## etfb (Electron transfer flavoprotein subunit beta) in Xenopus tropicalis

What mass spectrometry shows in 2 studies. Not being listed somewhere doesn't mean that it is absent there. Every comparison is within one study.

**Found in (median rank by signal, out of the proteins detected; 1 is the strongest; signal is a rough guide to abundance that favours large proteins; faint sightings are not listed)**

- embryo [no. 350 of 1900 (1 study)]
- toe tip [no. 760 of 2300 (1 study)]
- toe tip with claw [no. 760 of 2100 (1 study)]
- back skin [no. 850 of 2100 (1 study)]